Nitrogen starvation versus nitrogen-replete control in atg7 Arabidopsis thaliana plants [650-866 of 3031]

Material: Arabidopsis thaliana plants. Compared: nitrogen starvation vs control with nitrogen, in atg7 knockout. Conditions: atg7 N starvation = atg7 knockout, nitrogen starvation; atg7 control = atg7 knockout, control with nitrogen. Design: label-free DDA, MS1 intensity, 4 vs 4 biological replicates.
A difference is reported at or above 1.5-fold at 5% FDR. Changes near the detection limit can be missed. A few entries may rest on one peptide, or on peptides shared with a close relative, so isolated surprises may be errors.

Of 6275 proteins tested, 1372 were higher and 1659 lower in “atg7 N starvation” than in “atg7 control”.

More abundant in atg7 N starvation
Gene	Protein id	Protein	Factor	q
LDOX	Q96323	Leucoanthocyanidin dioxygenase	4.4x	2e-05
2A6	Q43383	1-aminocyclopropane-1-carboxylate oxidase homolog 5	4.4x	1e-06
SYP121	Q9ZSD4	Syntaxin-121	4.3x	0.003
At1g65950	AT1G65950	Protein kinase superfamily protein	4.3x	9e-06
At1g72230	AT1G72230	(thale cress) hypothetical protein	4.3x	4e-06
MES9	O23171	Methylesterase 9	4.3x	6e-05
At5g18470	AT5G18470	Bulb-type lectin domain-containing protein	4.3x	0.001
VTE4	Q9ZSK1	Tocopherol O-methyltransferase, chloroplastic	4.2x	0.004
PFK3	Q94AA4	ATP-dependent 6-phosphofructokinase 3	4.2x	0.0002
At1g15230	AT1G15230	Uncharacterized protein	4.2x	8e-06
VTI12	Q9SEL5	Vesicle transport v-SNARE 12	4.2x	6e-07
ISA3	Q9M0S5	Isoamylase 3, chloroplastic	4.2x	8e-06
GSTF12	Q9FE46	Glutathione S-transferase F12	4.2x	5e-05
At4g35110	AT4G35110	phospholipase-like protein 4	4.2x	0.02
AAO3	Q7G9P4	Abscisic-aldehyde oxidase	4.2x	5e-07
At1g57770	AT1G57770	FAD/NAD(P)-binding oxidoreductase family protein	4.1x	0.008
UGE4	Q9C7W7	UDP-glucose 4-epimerase 4	4.1x	2e-07
At1g33030	AT1G33030	O-methyltransferase family protein	4.1x	3e-06
EGC2	Q9ZV52	EG45-like domain containing protein 2	4x	8e-05
PER47	Q9SZB9	Peroxidase 47	4x	1e-06
UXS6	Q9ZV36	UDP-glucuronic acid decarboxylase 6	4x	2e-05
CAMTA2	Q6NPP4	Calmodulin-binding transcription activator 2	4x	0.0002
At3g11780	AT3G11780	MD-2-related lipid recognition domain-containing protein / ML domain-containing protein	4x	7e-08
At4g26220	Q9C5D7	Probable caffeoyl-CoA O-methyltransferase At4g26220	4x	9e-07
At1g79270	AT1G79270	evolutionarily conserved C-terminal region 8	4x	0.002
BGLU21	Q9C525	Beta-glucosidase 21	4x	5e-06
GLO4	Q9LJH5	Peroxisomal (S)-2-hydroxyacid oxidase GLO4	4x	0.0002
PFK4	Q9FKG3	ATP-dependent 6-phosphofructokinase 4, chloroplastic	4x	1e-06
At5g48370	AT5G48370	HotDog ACOT-type domain-containing protein	4x	0.006
UGT71C4	Q9LML6	Flavonol 3-O-glucosyltransferase UGT71C4	4x	0.0003
At1g67360	Q9FYF7	REF/SRPP-like protein At1g67360	4x	2e-06
UGT89A2	Q9LZD8	UDP-glycosyltransferase 89A2	4x	2e-07
FER2	Q9SRL5	Ferritin-2, chloroplastic	4x	0.0001
UGT79B2	Q9T080	UDP-glycosyltransferase 79B2	4x	1e-07
At5g24760	Q8LEB2	Alcohol dehydrogenase-like 6	4x	5e-06
NADP-ME1	O82191	NADP-dependent malic enzyme 1	3.9x	4e-05
BGLU46	O80690	Beta-glucosidase 46	3.9x	4e-07
JAL44	Q9FFW6	Jacalin-related lectin 44	3.9x	0.002
HIPL2	Q94F08	HIPL2 protein	3.9x	0.004
TOPP1	P30366	Serine/threonine-protein phosphatase PP1 isozyme 1	3.9x	2e-05
PEX4	Q8LGF7	Protein PEROXIN-4	3.9x	0.0001
At4g09750	AT4G09750	NAD(P)-binding Rossmann-fold superfamily protein	3.9x	8e-06
GCP2	Q9C5H9	Gamma-tubulin complex component 2	3.9x	8e-06
CYP71A20	Q9T0K2	Cytochrome P450 71A20	3.8x	0.001
FAD-OXR	Q9SUC6	Berberine bridge enzyme-like 22	3.8x	3e-08
PP16-2	Q9C8S6	16 kDa phloem protein 2	3.8x	2e-07
LBO1	Q9LIF4	Protein LATERAL BRANCHING OXIDOREDUCTASE 1	3.8x	0.006
At2g30720	AT2G30720	Uncharacterized protein At2g30720	3.8x	0.0001
KTI1	Q39091	Kunitz trypsin inhibitor 1	3.8x	1e-06
GSTU14	Q9FUT1	Glutathione S-transferase U14	3.7x	0.001
ILL4	O04373	IAA-amino acid hydrolase ILR1-like 4	3.7x	5e-07
NDA1	Q8GWA1	Internal alternative NAD(P)H-ubiquinone oxidoreductase A1, mitochondrial	3.7x	2e-05
At4g16800	F4JML5	Probable enoyl-CoA hydratase 2, mitochondrial	3.7x	2e-07
At4g39680	AT4G39680	SAP domain-containing protein	3.7x	8e-05
At1g28680	AT1G28680	COUMARIN SYNTHASE	3.7x	1e-08
AAO1	Q7G193	Indole-3-acetaldehyde oxidase	3.6x	7e-08
At1g06640	Q9C5K7	1-aminocyclopropane-1-carboxylate oxidase homolog 2	3.6x	7e-05
CATHB2	Q93VC9	Cathepsin B-like protease 2	3.6x	4e-07
TPK1	B9DGU7	Thiamine pyrophosphokinase 1	3.6x	1e-07
At3g25400	AT3G25400	dCTP pyrophosphatase 1	3.6x	0.02
WNK4	Q9LVL5	Probable serine/threonine-protein kinase WNK4	3.6x	8e-06
FMOGS-OX4	Q93Y23	Flavin-containing monooxygenase FMO GS-OX4	3.6x	9e-07
BEN1	O22133	Protein BRI1-5 ENHANCED 1	3.6x	0.03
STR18	Q9FKW8	Thiosulfate sulfurtransferase 18	3.6x	4e-07
At1g07645	AT1G07645	desiccation-induced 1VOC superfamily protein	3.6x	0.003
JAL34	O04310	Jacalin-related lectin 34	3.6x	6e-07
PAP2	O49629	Probable plastid-lipid-associated protein 2, chloroplastic	3.6x	3e-07
NAS3	O80483	Nicotianamine synthase 3	3.5x	0.01
CXE20	Q9LVB8	Carboxylesterase 20	3.5x	0.02
ILL2	P54970	IAA-amino acid hydrolase ILR1-like 2	3.5x	4e-07
At3g05500	Q9MA63	REF/SRPP-like protein At3g05500	3.5x	0.003
GLO5	O49506	Glycolate oxidase 3	3.5x	7e-08
JAL32	O04312	Jacalin-related lectin 32	3.5x	5e-05
At3g26100	AT3G26100	RCC1-like domain-containing protein	3.5x	0.03
PCAP1	Q96262	Plasma membrane-associated cation-binding protein 1	3.5x	2e-08
AIR12	Q94BT2	Auxin-induced in root cultures protein 12	3.5x	1e-08
At5g24460	AT5G24460	Uncharacterized protein	3.5x	0.01
At1g30700	Q9SA85	Berberine bridge enzyme-like 8	3.4x	7e-06
BI-1	Q9LD45	Bax inhibitor 1	3.4x	0.0009
GSTL1	Q6NLB0	Glutathione S-transferase L1	3.4x	0.001
AT5G54870.1	AT5G54870.1		3.4x	0.001
At3g05520	O82631	F-actin-capping protein subunit alpha	3.4x	6e-06
At1g56140	C0LGH3	Probable LRR receptor-like serine/threonine-protein kinase At1g56140	3.4x	5e-05
PDS5E	Q9S9P0	Sister chromatid cohesion protein PDS5 homolog E	3.4x	0.03
PVA22	B9DHD7	Vesicle-associated protein 2-2	3.4x	7e-06
BGLU22	Q9C8Y9	Beta-glucosidase 22	3.4x	9e-08
NAPRT2	Q84WV8	Nicotinate phosphoribosyltransferase 2	3.4x	0.0006
AT3G07720.1	AT3G07720.1		3.4x	8e-07
LIGB	Q949R4	Extradiol ring-cleavage dioxygenase	3.4x	2e-07
WRKY1	Q9SI37	WRKY transcription factor 1	3.4x	0.004
IQM4	O64851	IQ domain-containing protein IQM4	3.3x	4e-06
UGT76B1	Q9C768	UDP-glycosyltransferase 76B1	3.3x	2e-08
CASP	Q9LS42	Protein CASP	3.3x	0.0007
UAH	Q8VXY9	Ureidoglycolate hydrolase	3.3x	4e-08
PDC1	O82647	Pyruvate decarboxylase 1	3.3x	0.003
MSRB9	Q84JT6	Peptide methionine sulfoxide reductase B9	3.3x	0.0001
SAG13	Q9ZW18	Senescence-associated protein 13	3.3x	9e-06
CATHB3	Q94K85	Cathepsin B-like protease 3	3.3x	2e-07
HSP23.5	Q9FGM9	23.5 kDa heat shock protein, mitochondrial	3.3x	0.009
At4g22530	AT4G22530	S-adenosyl-L-methionine-dependent methyltransferases superfamily protein	3.3x	2e-07
IQD16	Q7XA83	Protein IQ-DOMAIN 16	3.3x	4e-07
At2g17845	AT2G17845	NAD(P)-binding Rossmann-fold superfamily protein	3.3x	8e-05
GSTU24	Q9SHH6	Glutathione S-transferase U24	3.3x	4e-06
SH3P1	Q9C865	SH3 domain-containing protein 1	3.3x	5e-06
SAL3	Q8GY63	Probable 3'(2'),5'-bisphosphate nucleotidase 3	3.3x	1e-07
PCMP-E33	O80647	Pentatricopeptide repeat-containing protein At2g39620	3.3x	0.0002
MRN1	Q9FJV8	Marneral synthase	3.2x	0.002
CML42	Q9SVG9	Calcium-binding protein CML42	3.2x	7e-07
UGT89B1	Q9C9B0	Flavonol 3-O-glucosyltransferase UGT89B1	3.2x	0.0004

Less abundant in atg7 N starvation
Gene	Accession	Name	Factor	q
RH39	Q56X76	DEAD-box ATP-dependent RNA helicase 39	7.4x	9e-08
At3g43540	AT3G43540	Initiation factor 4F subunit (DUF1350)	7.4x	2e-05
PIP2-3	P30302	Aquaporin PIP2-3	7.3x	2e-05
CRR6	O82258	Protein CHLORORESPIRATORY REDUCTION 6, chloroplastic	7.3x	2e-07
RH52	Q9M2F9	DEAD-box ATP-dependent RNA helicase 52	7.3x	5e-06
SUVR2	Q9FNC7	Probable inactive histone-lysine N-methyltransferase SUVR2	7.3x	5e-06
CP12-2	Q9LZP9	Calvin cycle protein CP12-2, chloroplastic	7.2x	1e-06
PDE338	Q9M9H4	Protein PIGMENT DEFECTIVE 338, chloroplastic	7.2x	3e-07
At1g48570	AT1G48570	RanBP2-type domain-containing protein	7.2x	1e-06
rpl20	P56794	Large ribosomal subunit protein bL20c	7.2x	1e-07
THI1	Q38814	Thiamine thiazole synthase, chloroplastic	7.1x	2e-06
NIA1	P11832	Nitrate reductase [NADH] 1	7.1x	7e-08
SBT1.3	Q9FLI4	Subtilisin-like protease SBT1.3	7.1x	8e-07
rpl33	P56796	Large ribosomal subunit protein bL33c	7.1x	5e-07
PER69	Q96511	Peroxidase 69	7x	9e-09
At3g29185	AT3G29185	BIOGENESIS FACTOR REQUIRED FOR ATP SYNTHASE 1	7x	2e-08
SR34	O22315	Serine/arginine-rich-splicing factor SR34	7x	1e-05
RPS9C	Q9FLF0	Small ribosomal subunit protein uS4y	7x	8e-05
SPHK2	F2Y4A3	Sphingosine kinase 2	7x	5e-05
rps8	P56801	Small ribosomal subunit protein uS8c	6.9x	2e-07
At5g05030	AT5G05030	Neprosin PEP catalytic domain-containing protein	6.9x	9e-06
At3g55800	P46283	Sedoheptulose-1,7-bisphosphatase, chloroplastic	6.9x	9e-09
AT5G64420.1	AT5G64420.1		6.8x	7e-06
At3g46100	O82413	Histidine--tRNA ligase, chloroplastic/mitochondrial	6.8x	3e-07
CBF5	Q9LD90	H/ACA ribonucleoprotein complex subunit 4	6.8x	2e-07
PDR2	Q9LT02	Probable manganese-transporting ATPase PDR2	6.8x	1e-06
At4g28450	AT4G28450	DDB1- and CUL4-associated factor 13	6.8x	5e-06
AHASS2	Q9FFF4	Acetolactate synthase small subunit 2, chloroplastic	6.8x	1e-06
LTD	Q8VY88	Protein LHCP TRANSLOCATION DEFECT	6.7x	1e-07
At1g48610	Q94AD1	Putative DNA-binding protein At1g48610	6.7x	0.0002
atpF	P56759	ATP synthase subunit b, chloroplastic	6.7x	7e-05
RLP54	F4KHA2	Receptor-like protein 54	6.6x	5e-06
TIG	Q8S9L5	Trigger factor-like protein TIG, Chloroplastic	6.6x	4e-09
KIN13A	Q940B8	Kinesin-like protein KIN-13A	6.5x	0.0006
AT3G01740.1	AT3G01740.1		6.5x	0.03
HEMB1	Q9SFH9	Delta-aminolevulinic acid dehydratase 1, chloroplastic	6.5x	5e-08
At1g30730	Q9SA88	Berberine bridge enzyme-like 11	6.5x	1e-06
BGAL1	Q9SCW1	Beta-galactosidase 1	6.5x	1e-08
CHLI1	P16127	Magnesium-chelatase subunit ChlI-1, chloroplastic	6.5x	3e-08
KAS	Q8L3X9	3-oxoacyl-[acyl-carrier-protein] synthase, mitochondrial	6.5x	8e-06
ndhH	P56753	NAD(P)H-quinone oxidoreductase subunit H, chloroplastic	6.4x	6e-06
LIL3.1	Q9SYX1	Light-harvesting complex-like protein 3 isotype 1, chloroplastic	6.4x	0.0006
rps2	P56797	Small ribosomal subunit protein uS2c	6.4x	1e-06
At1g25520	Q9C6M1	GDT1-like protein 4	6.3x	0.01
SVR1	Q8L960	Putative ribosomal large subunit pseudouridine synthase SVR1, chloroplastic	6.3x	3e-06
At2g31240	AT2G31240	Putative kinesin light chain	6.3x	0.0001
PAC	Q39089	Protein PALE CRESS, chloroplastic	6.3x	3e-07
rpl22	P56795	Large ribosomal subunit protein uL22c	6.3x	1e-07
At1g78830	Q9ZVA2	EP1-like glycoprotein 2	6.3x	1e-08
CSP41B	Q9SA52	Chloroplast stem-loop binding protein of 41 kDa b, chloroplastic	6.2x	5e-09
RPL28	O22795	Large ribosomal subunit protein bL28c	6.2x	6e-05
GSA2	Q42522	Glutamate-1-semialdehyde 2,1-aminomutase 2, chloroplastic	6.2x	2e-08
At3g59040	Q9LYT2	Pentatricopeptide repeat-containing protein At3g59040	6.2x	1e-06
rps12-A	P62126	Small ribosomal subunit protein uS12cz/uS12cy	6.2x	1e-06
At1g30680	B5X582	Twinkle homolog protein, chloroplastic/mitochondrial	6.2x	0.0003
MBS2	Q9FFD8	Protein METHYLENE BLUE SENSITIVITY 2	6.1x	3e-05
At1g04190	AT1G04190	tetratricopeptide repeat 3	6.1x	3e-05
BAG7	Q9LVA0	BAG family molecular chaperone regulator 7	6.1x	3e-08
AT3G52500.1	AT3G52500.1		6.1x	6e-08
PTAC12	F4IHY7	Protein PLASTID TRANSCRIPTIONALLY ACTIVE 12, chloroplastic	6.1x	1e-06
FKBP53	Q93ZG9	Peptidyl-prolyl cis-trans isomerase FKBP53	6x	8e-06
CP33	Q39061	RNA-binding protein CP33, chloroplastic	6x	9e-09
RPS31	O80439	Small ribosomal subunit protein bTHXc	6x	6e-06
RPL5	O04603	Large ribosomal subunit protein uL5c	5.9x	8e-07
ETFQO	O22854	Electron transfer flavoprotein-ubiquinone oxidoreductase, mitochondrial	5.9x	4e-05
NOC3	F4IDJ0	Nucleolar complex-associated protein 3	5.9x	7e-06
atpI	P56758	ATP synthase subunit a, chloroplastic	5.9x	0.0003
At1g72640	AT1G72640	At1g72640	5.9x	0.002
CHLP	Q9CA67	Geranylgeranyl diphosphate reductase, chloroplastic	5.9x	5e-07
At5g26880	AT5G26880	AGAMOUS-like 26	5.9x	8e-05
ATPD	Q9SSS9	ATP synthase subunit delta, chloroplastic	5.8x	1e-08
ISPG	F4K0E8	4-hydroxy-3-methylbut-2-en-1-yl diphosphate synthase (ferredoxin), chloroplastic	5.8x	2e-09
At1g54530	AT1G54530	EF-hand domain-containing protein	5.8x	0.0003
RRP5	F4J8K6	rRNA biogenesis protein RRP5	5.8x	7e-06
RPL17	Q9M385	Large ribosomal subunit protein bL17c	5.7x	2e-06
SCPL35	Q9LEY1	Serine carboxypeptidase-like 35	5.7x	7e-05
EIF4B3	Q9SZP8	Eukaryotic translation initiation factor 4B3	5.6x	3e-05
At1g21480	AT1G21480	Exostosin family protein	5.6x	0.001
At2g10940	AT2G10940	At2g10940/F15K19.1	5.6x	8e-08
CDKB1-2	Q2V419	Cyclin-dependent kinase B1-2	5.6x	2e-05
OVA3	Q9FEA2	Glutamate--tRNA ligase, chloroplastic/mitochondrial	5.6x	1e-07
NAA10	Q9FKI4	N-terminal acetyltransferase A complex catalytic subunit NAA10	5.6x	1e-06
rpl36	P62117	Large ribosomal subunit protein bL36c	5.6x	4e-07
SKL1	Q9LW20	Probable inactive shikimate kinase like 1, chloroplastic	5.6x	0.0002
At1g56110	AT1G56110	homolog of nucleolar protein NOP56	5.6x	1e-06
DRMH1	P93017	Dormancy-associated protein homolog 1	5.6x	0.0001
At3g03920	Q8VZT0	Putative H/ACA ribonucleoprotein complex subunit 1-like protein 1	5.5x	6e-07
MSRB1	Q9C8M2	Peptide methionine sulfoxide reductase B1, chloroplastic	5.5x	1e-06
At1g68590	Q9SX22	Small ribosomal subunit protein cS23z	5.5x	1e-06
TEB	O22940	Protein TEEBE	5.5x	2e-06
rps19	P56808	Small ribosomal subunit protein uS19c	5.5x	2e-07
PTAC10	F4JF21	Protein PLASTID TRANSCRIPTIONALLY ACTIVE 10	5.5x	1e-07
RPL24	P92959	Large ribosomal subunit protein uL24c	5.5x	1e-07
RPL3A	Q9SKX4	Large ribosomal subunit protein uL3c	5.4x	8e-08
GPAT8	Q5XF03	Probable glycerol-3-phosphate acyltransferase 8	5.4x	5e-07
RCA	P10896	Ribulose bisphosphate carboxylase/oxygenase activase, chloroplastic	5.4x	3e-08
RPS9	Q9XJ27	Small ribosomal subunit protein uS9c	5.4x	6e-07
HEME1	Q93ZB6	Uroporphyrinogen decarboxylase 1, chloroplastic	5.4x	9e-09
EXL2	Q9FE06	Protein EXORDIUM-like 2	5.4x	0.0004
FTSH12	Q9SAJ3	ATP-dependent zinc metalloprotease FTSH 12, chloroplastic	5.4x	3e-06
At3g11710	Q9ZPI1	Lysine--tRNA ligase, cytoplasmic	5.4x	6e-09
ATPC1	Q01908	ATP synthase gamma chain 1, chloroplastic	5.4x	3e-07
At4g24340	AT4G24340	At4g24340	5.4x	1e-07
AT4G30720.1	AT4G30720.1	PIGMENT DEFECTIVE 327	5.4x	1e-06
At5g47190	Q8RXX5	Large ribosomal subunit protein bL19cy	5.4x	1e-07
AT3G23700.1	AT3G23700.1	S1 RNA-binding ribosomal protein 1	5.4x	5e-07
At5g27560	AT5G27560	DUF1995 domain protein, putative (DUF1995)	5.4x	2e-06
rps14	P56804	Small ribosomal subunit protein uS14c	5.4x	1e-06